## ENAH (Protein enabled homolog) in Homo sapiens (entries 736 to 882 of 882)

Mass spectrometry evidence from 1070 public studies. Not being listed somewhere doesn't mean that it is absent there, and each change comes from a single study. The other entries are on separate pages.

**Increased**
- human WERI-RB1 retinoblastoma cells; etoposide-resistant WERI-ETOR vs parental WERI-RB1: 1.6-fold (n=5)

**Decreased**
- human 22Rv1 prostate cancer cells vs human RWPE-1 benign prostate epithelial cells; 22Rv1 prostate cancer cells vs benign RWPE-1 cells, both in MEM: 1.6-fold (n=3)
- human A549 lung carcinoma cells (lysate); actinomycin D + nutlin-3a vs untreated: 1.6-fold (n=3)
- human A549 lung adenocarcinoma cells pre-treated with interferon alpha; RTCB knockout vs non-targeting control, both pre-treated with interferon alpha: 1.7-fold (n=4)
- human ALL-SIL T-cell acute lymphoblastic leukemia cells; triciribine (6 h) vs DMSO (6 h): 1.3-fold (n=4)
- primary B cells isolated from human peripheral blood and cultured; EBV infection (28 days) vs uninfected: 4.9-fold (n=3)
- human Caki-1 clear cell renal carcinoma cells; ERRα shRNA knockdown vs control shRNA: 1.6-fold (n=3)
- cortical neurons differentiated from human induced pluripotent stem cells vs neural progenitor cells differentiated from human induced pluripotent stem cells; neurons vs neural progenitor cells: 2-fold (n=6)
- 10-week cortical organoids differentiated from human induced pluripotent stem cells vs human induced pluripotent stem cells (UCLiOO017-A-1 line); cortical organoids (IDMA medium) vs undifferentiated iPSCs: 2.9-fold (n=3)
- 10-week cortical organoids differentiated from human induced pluripotent stem cells vs human induced pluripotent stem cells (UCLiOO017-A-1 line); cortical organoids (BrainPhys medium) vs undifferentiated iPSCs: 8.7-fold (n=3)
- human neocortex-derived neuroepithelial stem cell cultures; 30 days of differentiation vs undifferentiated stem cells: 2.2-fold (n=3)
- human neocortex-derived neuroepithelial stem cell cultures; 60 days of differentiation vs undifferentiated stem cells: 1.8-fold (n=3)
- human neocortex-derived neuroepithelial stem cell cultures; 90 days of differentiation vs undifferentiated stem cells: 1.6-fold (n=3)
- adipocytes differentiated in culture from stromal vascular fraction cells of human subcutaneous adipose tissue; rosiglitazone vs solvent control: 1.9-fold (n=7)
- human induced pluripotent stem cells undergoing hepatogenic differentiation; day 12 of hepatogenic differentiation vs day 0 undifferentiated: 2-fold (n=4)
- human induced pluripotent stem cells undergoing hepatogenic differentiation; day 12 of HC3X differentiation vs day 0 undifferentiated: 2-fold (n=4)
- human induced pluripotent stem cells undergoing hepatogenic differentiation; day 20 of HC3X differentiation vs day 0 undifferentiated: 1.7-fold (n=4)
- 3D spheroids of primary human hepatocytes; serum-free substitute vs fetal bovine serum at seeding, 1 week culture: quantified only in FBS week 1 (n=4)
- 3D spheroids of primary human hepatocytes; serum-free substitute vs fetal bovine serum at seeding, 3 weeks culture: 2.5-fold (n=4)
- human HFF-1 foreskin fibroblasts; HCMV infection (48 h) vs mock, in wild-type cells: 1.7-fold (n=4)
- human HFF-1 foreskin fibroblasts; HCMV infection (72 h) vs mock, in wild-type cells: 1.9-fold (n=4)
- human HFF-1 foreskin fibroblasts; HCMV infection (72 h) vs mock, in ZAP knockout cells: 1.8-fold (n=4)
- human HMC3 microglial cells; Torin2 (24 h) vs DMSO: 1.7-fold (n=3)
- human IMR-32 neuroblastoma cells stably transduced with shRNA lentivirus; PHLDA1 silencing vs control shRNA: 1.7-fold (n=5)
- human iPSC-derived NGN2-induced glutamatergic neurons; differentiation time point 10 vs time point 1: 2.2-fold (n=2)
- H9 human embryonic stem cells differentiating into induced neurons by NGN2 induction; day 6 vs day 0 of neuronal differentiation: 1.3-fold (n=2)
- H9 human embryonic stem cells differentiating into induced neurons by NGN2 induction; day 8 vs day 0 of neuronal differentiation: 1.3-fold (n=2)
- infrarenal abdominal aorta tissue from human adults; aneurysm tissue without thrombus vs control aorta: 4.7-fold (n=5)
- small extracellular vesicles from the supernatant of human iPSC-derived astrocytes; TNFα and IL-1β stimulation (14 days) vs unstimulated: 2.4-fold (n=5)
- human iPSC-derived cardiomyocytes; day 60 vs day 5 of maturation, wild type: 2.1-fold (n=3)
- human iPSC-derived cardiomyocytes; day 60 vs day 5 of maturation, cTnC D65A mutant: 2.8-fold (n=3)
- human induced pluripotent stem cells differentiated into keratinocytes in culture; day 17 of differentiation vs day 0: 1.7-fold (n=5)
- human KOLF2.1J iPSCs differentiated into neurons in culture; day 3 of neuronal differentiation vs undifferentiated iPSCs: 1.6-fold (n=5)
- human KOLF2.1J iPSCs differentiated into neurons in culture; day 7 of neuronal differentiation vs undifferentiated iPSCs: 1.7-fold (n=5)
- human KOLF2.1J iPSCs differentiated into neurons in culture; day 28 of neuronal differentiation vs undifferentiated iPSCs: 1.9-fold (n=5)
- human Ff-I01 iPSCs differentiated into hepatocyte-like cells in 2D culture; day 7 of differentiation vs day 0 iPSCs: 1.8-fold (n=3)
- human Ff-I01 iPSCs differentiated into hepatocyte-like cells in 2D culture; day 9 of differentiation vs day 0 iPSCs: 1.8-fold (n=3)
- human Ff-I01 iPSCs differentiated into hepatocyte-like cells in 2D culture; day 11 of differentiation vs day 0 iPSCs: 1.9-fold (n=3)
- human Ff-I01 iPSCs differentiated into hepatocyte-like cells in 2D culture; day 13 of differentiation vs day 0 iPSCs: 1.5-fold (n=3); this study has 2 more such comparisons
- immortalized human KM155C25 skeletal muscle satellite cells; differentiation day 3 (72 h) vs proliferating myoblasts (day -1): 1.5-fold (n=3)
- immortalized human KM155C25 skeletal muscle satellite cells; differentiation day 4 (96 h) vs proliferating myoblasts (day -1): 1.6-fold (n=3)
- human LNCaP prostate cancer cells vs human RWPE-1 benign prostate epithelial cells; LNCaP prostate cancer cells vs benign RWPE-1 cells, both in MEM: 2.5-fold (n=3)
- membrane proteins from human lung adenocarcinoma cell lines; CL1-5 cell line vs CL1-0 cell line: 2.2-fold (n=3)
- airway cells laser-microdissected from human lung tissue sections; fibrotic uninvolved airways vs non-fibrotic control airways: 2.1-fold (n=6)
- human MCF-7 breast cancer cells FACS-sorted from 3D spheroids; co-culture with neural progenitor cells vs spheroids alone: 1.4-fold (n=4)
- human MDA-MB-231 breast cancer cells vs human MCF-10A breast epithelial cells; MDA-MB-231 triple-negative breast cancer cells vs non-tumorigenic MCF-10A cells: 6-fold (n=9)
- Mel-167 circulating melanoma tumor cell line with doxycycline-inducible CTTN shRNA; doxycycline-induced CTTN knockdown vs uninduced: 1.5-fold (n=3)
- primary human myotubes differentiated in culture from skeletal muscle myoblasts in serum-free medium; day 10 vs day 1 of differentiation, with IGF1: 1.6-fold (n=4)
- human OMM2.5 uveal melanoma cells expressing Cas9 with a doxycycline-inducible CDS2 sgRNA; doxycycline-induced CDS2 knockout vs DMSO vehicle: 1.4-fold (n=3)
- pancreatic cells differentiated in vitro from human embryonic stem cell line HUES8; day 59 duct-like organoids vs day 13 pancreatic progenitors: 2.1-fold (n=3)
- single human PC3 prostate cancer cells; cisplatin-induced drug-resistant cells vs parental: 1.9-fold (n=72)
- laser-microdissected cells from formalin-fixed prostate tissue of a patient with signet ring cell carcinoma; signet ring carcinoma cells vs non-cancerous epithelial cells: 2.5-fold (n=3)
- human ReNcell neural stem cells differentiated into neurons; day 18 vs day 0 of neuronal induction, 3D culture: 1.5-fold (n=2)
- human RKO colon carcinoma cells; vemurafenib-resistant vs vemurafenib-sensitive parental cells: 2.1-fold (n=7)
- human SH-SY5Y neuroblastoma cells; retinoic acid in 10% FBS for 6 days vs undifferentiated: 1.6-fold (n=3)
- human SH-SY5Y neuroblastoma cells; retinoic acid then retinoic acid plus TPA in 10% FBS for 6 days vs undifferentiated: 1.6-fold (n=3)
- full-thickness skin biopsies from leg wounds of healthy older adults; 2 days after wounding vs 1 day after wounding: 1.4-fold (n=14)
- human U-2 OS osteosarcoma cells; CPSF6 knockdown vs non-silencing control, both at 37 °C: 1.6-fold (n=4)
- human U-2 OS osteosarcoma cells; CPSF6 knockdown vs non-silencing control, both at 39 °C: 1.6-fold (n=4)
- human U-2 OS osteosarcoma cells; 32 °C vs 37 °C in non-silencing control cells: 1.5-fold (n=4)

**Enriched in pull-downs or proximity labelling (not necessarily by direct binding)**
- immunoprecipitates from DSP-crosslinked human HCT116 cells; anti-Protrudin immunoprecipitation vs no-antibody control: 2.9-fold (n=3)
- streptavidin pull-downs of biotinylated proteins from human T-REx Flp-In HEK293 cells expressing Flag-miniTurbo; miniTurbo-NEDD4-1 proximity labeling vs miniTurbo alone: 13-fold (n=2)
- streptavidin pull-downs of biotinylated proteins from human HEK293 cells; APEX2-CFTR WT pull-down vs non-transfected cells: quantified only in APEX2-CFTR WT (n=3)
- streptavidin pull-downs from human HEK293T cells transiently expressing BirA* fusion proteins; HDAC1-BirA* pull-down vs BirA*-NLS: 3.4-fold (n=3)
- streptavidin pull-downs of biotinylated proteins from human HEK293T cells; APEX2-HspB2 with equimolar HspB3 vs APEX2-NLS control: 3.5-fold (n=2)
- Af1521 macrodomain pull-downs from human HEK293T cells expressing YFP-PARP14 vs empty control-bead pull-downs from human HEK293T cells expressing YFP-PARP14; Af1521 beads vs empty beads, with wild-type PARP14 expressed: 5.2-fold (n=5, technical repeats)
- Af1521 macrodomain pull-downs from human HEK293T cells expressing YFP-PARP14 vs empty control-bead pull-downs from human HEK293T cells expressing YFP-PARP14; Af1521 beads vs empty beads, with macrodomain 1 mutant PARP14 expressed: 13-fold (n=5, technical repeats)
- streptavidin BioID pull-downs from human LX-2 hepatic stellate cells; BirA-YAP pull-down vs BirA empty: quantified only in BirA-YAP (n=3)
- tandem affinity purifications (anti-FLAG then anti-GFP) from human MCF10A cells stably expressing Flag-GFP-tagged proteins; Flag-GFP-NHSL3 i2 pull-down vs Flag-GFP alone: quantified only in NHSL3 i2 (n=3)
- streptavidin pull-downs of cell-surface proximity-labelled human MEL562 melanoma cells; TLR7 probe vs IgG control: quantified only in TLR7 probe (n=3)
- anti-FLAG pull-downs from human RCC4 cells; Flag-VHL pull-down vs control pull-down: quantified only in Flag-VHL (n=3)
- anti-FLAG pull-downs from human SW620 colon cancer cells; Flag-Tet2CD pull-down vs empty vector pull-down: quantified only in SW620 Tet2CD (n=3, technical repeats)
- anti-GFP pull-downs from human U2OS cells; GFP-VPS4a pull-down vs GFP control pull-down: quantified only in VPS4a bait (n=3)

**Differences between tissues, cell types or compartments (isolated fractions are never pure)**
- Homo sapiens; embryonal carcinoma cells vs foreskin fibroblasts: 2.4-fold higher (n=3)
- Homo sapiens A549 cells; late vs early endosomes, infected without amphotericin B: 1.8-fold lower (n=3)
- Homo sapiens; primary adipocytes vs stromal vascular fraction: 3.3-fold lower (n=7)
- extracellular vesicles isolated by density gradient from postmortem brain tissue of individuals with Alzheimer's disease; density fraction 4 (endo-lysosomal-enriched EVs) vs fraction 1 (plasma membrane-enriched EVs): 1.7-fold lower (n=8)
- extracellular vesicles isolated by density gradient from postmortem brain tissue of individuals with Alzheimer's disease; density fraction 7 (mitochondria-enriched EVs) vs fraction 4 (endo-lysosomal-enriched EVs): 2-fold lower (n=8)
- extracellular vesicles isolated by density gradient from postmortem brain tissue of individuals with Alzheimer's disease; density fraction 8 vs fraction 1: 4.7-fold lower (n=5)
- Homo sapiens culture medium; CAF secretome vs colorectal cancer cell secretome: 1.8-fold higher (n=9)
- Homo sapiens CD4+ T cells; nucleus vs cytosol, resting cells: 3.7-fold lower (n=3)
- Homo sapiens CD4+ T cells; membrane/organelle fraction vs cytosol, resting cells: 2.6-fold lower (n=3)
- Homo sapiens cultured cells; nucleus vs cytoplasm in mock-infected cells: 4.1-fold lower (n=4)
- Homo sapiens; embryonic stem cells vs foreskin fibroblasts: 6.1-fold higher (n=3)
- Homo sapiens foreskin fibroblasts; nuclear vs cytoplasmic fraction, mock-infected: 3.9-fold lower (n=3)
- Homo sapiens; immortalized HCMEC/D3 cells vs primary HBMVEC: 2.5-fold higher (n=3)
- human HEK293T cells expressing cleavable epitope-tagged REEP5; microsomes vs cell lysate: 1.6-fold lower (n=3)
- human HEK293T cells expressing cleavable epitope-tagged SEC61b; microsomes vs cell lysate: 1.4-fold lower (n=3)
- Homo sapiens; hepatic stellate cells vs hepatocytes: 69-fold higher (n=3)
- Homo sapiens; HepG2 cells vs PH5CH hepatocytes: 2-fold lower (n=3)
- Homo sapiens; HT-29 cells vs iPSCs: 3.9-fold lower (n=3)
- Homo sapiens; HUVECs vs iPSCs: 5.3-fold lower (n=3)
- Homo sapiens iPSC-derived cortical neurons; neurites vs somata, wild-type ZNF804A: 1.9-fold higher (n=5)
- Homo sapiens; KURAMOCHI vs OVSAHO cells: 1.7-fold higher (n=6)
- Homo sapiens; KURAMOCHI vs CAOV3 cells: 2.3-fold higher (n=6)
- sorted cells of the IDH1-mutant astrocytoma-derived line LGG275 after growth factor withdrawal; CD44-negative GLAST-negative oligodendrocyte-like cells vs CD44-positive GLAST-positive astrocyte-like cells: 2.4-fold lower (n=3)
- Homo sapiens; liver sinusoidal endothelial cells vs hepatocytes: 9.6-fold higher (n=3)
- human neural stem cells; nucleus vs cytosol: 1.8-fold lower (n=4)
- Homo sapiens; hSYN1::dTomato+ neurons vs SOX2::EGFP+ progenitors at day 40: 1.5-fold lower (n=3)
- Homo sapiens; islets vs exocrine tissue, non-pregnant: 1.6-fold lower (n=6)
- Homo sapiens; stroma vs tumor epithelium: 2.8-fold higher (n=15)
- Homo sapiens; RKO cells vs iPSCs: 2.5-fold lower (n=3)
- Homo sapiens skeletal muscle; type II vs type I fibers, before training: 2.4-fold higher (n=12)
- Homo sapiens skeletal muscle; type II vs type I fibers, before training: 2.1-fold higher (n=12)
- Homo sapiens; skull vs pelvis: 3.3-fold higher (n=15)
- Homo sapiens; subacromial bursa vs supraspinatus tendon: 1.6-fold lower (n=7)

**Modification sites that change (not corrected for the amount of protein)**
- S125 phosphorylation (Q8N8S7): human A549 cells; HBSS starvation (1 h) vs fed DMEM: 2.4-fold higher (n=6)
- S125 phosphorylation (Q8N8S7): human BL-2 Burkitt lymphoma cells; 30 min anti-IgM stimulation vs unstimulated, both with DMSO solvent: 1.5-fold lower (n=2)
- S125 phosphorylation (Q8N8S7): human BT-474 cells; 10% serum (10 min) vs untreated: 3.3-fold lower (n=4)
- S125 phosphorylation (Q8N8S7): human DLD-1 cells; 10% serum (10 min) vs untreated: 1.9-fold lower (n=4)
- S125 phosphorylation (Q8N8S7): human OE19 oesophageal adenocarcinoma cells; lapatinib (24 h) vs DMSO: 2.5-fold lower (n=3)
- S125 phosphorylation (Q8N8S7): human OVCAR5 ovarian cancer cells; cisplatin for 24 h vs untreated, V5-CT45 cells: 1.6-fold higher (n=4)
- S405 phosphorylation (Q8N8S7): human pluripotent stem cells differentiating into cerebral organoids; 4 days vs 0 min of differentiation: 4.2-fold higher (n=4)
- S405 phosphorylation (Q8N8S7): human pluripotent stem cells differentiating into cerebral organoids; 8 days vs 0 min of differentiation: 3.7-fold higher (n=4)
- S477 phosphorylation (Q8N8S7): human HaCaT cells; 10% serum (10 min) vs untreated: 6.9-fold lower (n=4)
- S477 phosphorylation (Q8N8S7): human retinal pigment epithelial cells; USP7 inhibitor (2 h) vs untreated: 1.8-fold higher (n=3)
- S477 phosphorylation (Q8N8S7): human retinal pigment epithelial cells; USP7 inhibitor (4 h) vs untreated: 1.9-fold higher (n=2)
- S477 phosphorylation (Q8N8S7): human retinal pigment epithelial cells; okadaic acid vs untreated: 2.6-fold higher (n=3)
- S506 phosphorylation (Q8N8S7): human pluripotent stem cells differentiating into cerebral organoids; 4 days vs 0 min of differentiation: 3.1-fold lower (n=4)
- S506 phosphorylation (Q8N8S7): human pluripotent stem cells differentiating into cerebral organoids; 8 days vs 0 min of differentiation: 4.2-fold lower (n=4)
- S508 phosphorylation (Q8N8S7): human PANC-1 pancreatic carcinoma cells; vvDD-IL2 vaccinia virus infection vs mock: 1.3-fold lower (n=4)
- S508 phosphorylation (Q8N8S7): human pluripotent stem cells differentiating into cerebral organoids; 4 days vs 0 min of differentiation: 2-fold lower (n=4)
- S508 phosphorylation (Q8N8S7): human pluripotent stem cells differentiating into cerebral organoids; 8 days vs 0 min of differentiation: 2.2-fold lower (n=4)
- S531 phosphorylation (Q8N8S7): human DLD-1 cells; 10% serum (10 min) vs untreated: 3-fold lower (n=4)
- S531 phosphorylation (Q8N8S7): human pluripotent stem cells differentiating into cerebral organoids; 4 days vs 0 min of differentiation: 4.4-fold lower (n=4)
- S531 phosphorylation (Q8N8S7): human pluripotent stem cells differentiating into cerebral organoids; 8 days vs 0 min of differentiation: 5.9-fold lower (n=4)
- S537 phosphorylation (Q8N8S7): human pluripotent stem cells differentiating into cerebral organoids; 4 days vs 0 min of differentiation: 1.6-fold higher (n=4)
- S537 phosphorylation (Q8N8S7): human pluripotent stem cells differentiating into cerebral organoids; 8 days vs 0 min of differentiation: 1.8-fold higher (n=4)
- T119 phosphorylation (Q8N8S7): human ML-1 cells; 10% serum (10 min) vs untreated: 13-fold higher (n=4)
- T464 phosphorylation (Q8N8S7): human MIA PaCa-2 pancreatic cancer cells; MRTX1257 (24 h) vs DMSO: 1.8-fold higher (n=4)
- T464 phosphorylation (Q8N8S7): human PANC-1 pancreatic carcinoma cells; vvDD-IL2 vaccinia virus infection vs mock: 1.8-fold lower (n=4)
- T464 phosphorylation (Q8N8S7): human pluripotent stem cells differentiating into cerebral organoids; 8 days vs 0 min of differentiation: 1.7-fold higher (n=4)
- T489 phosphorylation (Q8N8S7): human BL-2 Burkitt lymphoma cells; 30 min anti-IgM stimulation vs unstimulated, both with DMSO solvent: 2.5-fold lower (n=2)
- T489 phosphorylation (Q8N8S7): human NCI-H358 lung cancer cells; MRTX1257 (24 h) vs DMSO: 1.4-fold higher (n=4)
- T489 phosphorylation (Q8N8S7): human HaCaT cells; 10% serum (10 min) vs untreated: 3.5-fold lower (n=4)
- T489 phosphorylation (Q8N8S7): human retinal pigment epithelial cells; okadaic acid vs untreated: 1.6-fold higher (n=3)
- T489 phosphorylation (Q8N8S7): human RPE-1 retinal pigment epithelial cells; DYRK1A(WT)-SFB overexpression vs parental: 1.6-fold higher (n=4)
- T489 phosphorylation (Q8N8S7): human RPE-1 retinal pigment epithelial cells; kinase-dead DYRK1A(K188R)-SFB vs wild-type DYRK1A-SFB overexpression: 1.4-fold lower (n=4)
- T489 phosphorylation (Q8N8S7): human SH-SY5Y neuroblastoma cells stably expressing TrkA; trametinib plus gefitinib pretreatment vs no inhibitor, both stimulated with NGF for 45 min: 3.9-fold higher (n=3)
- T489 phosphorylation (Q8N8S7): human pluripotent stem cells differentiating into cerebral organoids; 4 days vs 0 min of differentiation: 1.8-fold lower (n=4)
- T489 phosphorylation (Q8N8S7): human pluripotent stem cells differentiating into cerebral organoids; 8 days vs 0 min of differentiation: 1.5-fold lower (n=4)
- T489 phosphorylation (Q8N8S7): human U2OS cells; longdaysin (10 µM, 48 h) vs DMSO: 1.4-fold lower (n=3)
- T489 phosphorylation (Q8N8S7): human U2OS cells; roscovitine (10 µM, 48 h) vs DMSO: 1.7-fold lower (n=3)
- T502 phosphorylation (Q8N8S7): human BT-474 cells; 10% serum (10 min) vs untreated: 2.4-fold lower (n=4)
- T502 phosphorylation (Q8N8S7): human pluripotent stem cells differentiating into cerebral organoids; 4 days vs 0 min of differentiation: 1.9-fold higher (n=4)
- T502 phosphorylation (Q8N8S7): human pluripotent stem cells differentiating into cerebral organoids; 8 days vs 0 min of differentiation: 3.2-fold higher (n=4)
- T502 and/or S508 phosphorylation (Q8N8S7): human iPSC-derived alveolar epithelial type 2 cells carrying doxycycline-inducible KRAS G12D; doxycycline-induced KRAS G12D vs vehicle: 1.5-fold lower (n=4)